## Anionic lipids detected in human iPSC-derived microglia by targeted negative-mode LC-MS/MS

Microglia-like cells derived from human induced pluripotent stem cells were analysed whole with a targeted negative-ion LC-MS/MS panel. The panel covers acidic phospholipids, plasmalogen PE, cardiolipins, free fatty acids and the late-endosomal/lysosomal lipid bis(monoacylglycero)phosphate (BMP). These wild-type cells are the reference for microglia lacking functional glucocerebrosidase (GBA1).

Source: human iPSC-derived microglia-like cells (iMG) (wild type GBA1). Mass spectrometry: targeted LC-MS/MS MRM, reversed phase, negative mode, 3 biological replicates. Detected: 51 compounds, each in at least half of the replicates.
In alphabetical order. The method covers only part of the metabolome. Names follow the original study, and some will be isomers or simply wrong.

| Metabolite | Found in |
| --- | --- |
| Arachidonic acid | 3/3 |
| BMP 16:0_18:1 | 3/3 |
| BMP 16:0_20:4 | 3/3 |
| BMP 16:1_16:1 | 3/3 |
| BMP 18:0_18:1 | 3/3 |
| BMP 18:1_18:1 | 3/3 |
| BMP 20:4_20:4 | 3/3 |
| Cholesterol sulfate | 3/3 |
| CL 72:7 | 3/3 |
| CL 72:8 | 3/3 |
| CL 72:8;O2 | 3/3 |
| CL 74:9 | 2/3 |
| Hemi-BMP 18:1_18:1_16:0 | 2/3 |
| Hemi-BMP 18:1_18:1_18:1 | 3/3 |
| LPE 16:0 | 3/3 |
| LPE 18:0 | 3/3 |
| LPG 16:0 | 3/3 |
| LPG 18:0 | 3/3 |
| LPG 18:1 | 3/3 |
| LPG 20:4 | 3/3 |
| LPI 16:0 | 3/3 |
| LPI 18:0 | 3/3 |
| Oleic acid | 3/3 |
| Palmitic acid | 3/3 |
| Palmitoleic acid | 3/3 |
| PE O-16:0/20:4 | 3/3 |
| PE O-18:0/20:4 | 3/3 |
| PE P-16:0/20:4 | 3/3 |
| PE P-16:0/20:5 | 3/3 |
| PE P-16:0/22:4 | 3/3 |
| PE P-16:0/22:6 | 3/3 |
| PE P-18:0/18:1 | 3/3 |
| PE P-18:0/18:2 | 3/3 |
| PE P-18:0/20:4 | 3/3 |
| PE P-18:1/20:4 | 3/3 |
| PE P-18:1/22:6 | 3/3 |
| PG 16:0_18:1 | 3/3 |
| PG 16:0_22:6 | 2/3 |
| PG 18:0_18:1 | 3/3 |
| PG 18:1_18:1 | 3/3 |
| PI 16:0_18:1 | 3/3 |
| PI 16:0_20:4 | 3/3 |
| PI 18:0_18:1 | 3/3 |
| PI 18:0_20:4 | 3/3 |
| PI 18:1_18:1 | 3/3 |
| PI 20:4_20:4 | 3/3 |
| PS 16:0_18:1 | 3/3 |
| PS 16:0_20:4 | 3/3 |
| PS 18:0_18:1 | 3/3 |
| PS 18:0_20:4 | 3/3 |
| PS 18:1_18:1 | 3/3 |

BMP species were detected, including BMP 20:4_20:4 and hemi-BMP forms; BMP is a marker of late endosomes and lysosomes. Many plasmalogen PE species carrying polyunsaturated chains were detected as well.